== PF3D7_0501800, Protein HIRA in Plasmodium falciparum ==

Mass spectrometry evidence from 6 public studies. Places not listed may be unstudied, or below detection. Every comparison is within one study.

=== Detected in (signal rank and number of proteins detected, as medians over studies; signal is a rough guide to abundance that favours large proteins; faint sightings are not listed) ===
- stage V gametocytes — rank 740 of 2300 (1 study)
- gametocytes — rank 1000 of 4300 (1 study)
- cultured cells — rank 1300 of 3800 (2 studies, 960 to 1600)
- asexual blood stage (Plasmodium falciparum with Homo sapiens) — rank 2200 of 5900 (1 study)
- cultured cells (Plasmodium falciparum with Homo sapiens) — rank 1500 of 2500 (1 study)

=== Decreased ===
- GID1 knockout vs wild type [Plasmodium falciparum parasites in cultured human red blood cells, whole cell lysate]: 1.6× (n=5)
- GID2 knockout vs wild type [Plasmodium falciparum parasites in cultured human red blood cells, whole cell lysate]: 1.6× (n=5)
- DPL deletion vs wild type, day 12 [Plasmodium falciparum IGP2 gametocytes in cultured human red blood cells]: 2.1× (n=4)

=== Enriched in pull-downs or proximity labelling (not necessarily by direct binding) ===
- PF3D7_1451200-GFP pull-down vs control beads [GFP-trap pull-downs from nuclear extract of mixed-stage asexual Plasmodium falciparum 3D7 parasites]: 6.7× (n=4)